# PP_3126 Polysaccharide export protein, putative, Pseudomonas putida

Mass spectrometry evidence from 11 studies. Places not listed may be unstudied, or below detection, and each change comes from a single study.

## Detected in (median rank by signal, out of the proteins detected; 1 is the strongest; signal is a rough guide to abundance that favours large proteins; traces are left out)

- cultured cells [rank 1000 of 2100 (10 studies, middle half 890 to 1200)]

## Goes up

- fleQ deletion vs parent strain — engineered Pseudomonas putida KT2440 strain 2162 cells — 3.8× (n=4)
- acetate vs glucose as carbon source — Pseudomonas putida KT2440 wild-type strain cultures — quantified only in WT acetate (n=3)
- evolved strain LSM1 vs parental strain JE3692, both in high sugar mixture medium — cells of engineered Pseudomonas putida KT2440 strains — 4.4× (n=4)
- 0.5 g/L isoprenol vs glucose — Pseudomonas putida KT2440 wild-type cells carrying plasmid pTE518 — 4.1× (n=2)
- 1 g/L isoprenol vs glucose — Pseudomonas putida KT2440 wild-type cells carrying plasmid pTE518 — 4.7× (n=2)
- 2 g/L isoprenol vs glucose — Pseudomonas putida KT2440 wild-type cells carrying plasmid pTE518 — 4.1× (n=2)
- 24 h vs 8 h in tubes — Pseudomonas putida KT2440 engineered strain 2595 — 2.2× (n=3)
- CRISPRi of PP_0813, PP_0815, PP_1317 vs control strain — Pseudomonas putida KT2440 isoprenol-producing CRISPRi strains — 3.3× (n=3)
- CRISPRi PP_0368+PP_0751+PP_0812+PP_0815 vs control strain — Pseudomonas putida KT2440 CRISPRi strains engineered for isoprenol production — 6× (n=3)
- CRISPRi PP_0368+PP_0812+PP_0813+PP_0815 vs control strain — Pseudomonas putida KT2440 CRISPRi strains engineered for isoprenol production — 3.3× (n=3)
- CRISPRi PP_0368+PP_0812+PP_0815+PP_2136 vs control strain — Pseudomonas putida KT2440 CRISPRi strains engineered for isoprenol production — 3× (n=3)
- CRISPRi PP_0812+PP_0813+PP_1317 vs control strain — Pseudomonas putida KT2440 CRISPRi strains engineered for isoprenol production — 3.4× (n=3); this study has 3 more such comparisons

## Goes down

- gacA deletion vs parent strain — engineered Pseudomonas putida KT2440 strain 2162 cells — quantified only in parent 2162 (n=4)
- L-malate added to D-alanine vs D-alanine alone — engineered Pseudomonas putida KT2440 strain grown in M9 minimal medium — quantified only in alanine (n=3)
- 48 h vs 8 h in deepwell plates — Pseudomonas putida KT2440 engineered strain 2595 — quantified only in deepwell 8 h (n=3)
- CRISPRi PP_0751+PP_4191 vs control strain — Pseudomonas putida KT2440 CRISPRi strains engineered for isoprenol production — 3.5× (n=3)
- 30 mM NaF vs no NaF in PP_3125 deletion — Pseudomonas putida KT2440 cells in early exponential growth — 2× (n=3)

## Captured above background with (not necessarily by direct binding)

- PQQ2 probe vs native PQQ — Pseudomonas putida KT2440 cells labeled in situ and enriched on streptavidin — 4.6× (n=4)
- PQQ4 probe vs native PQQ — Pseudomonas putida KT2440 cells labeled in situ and enriched on streptavidin — 2.7× (n=4)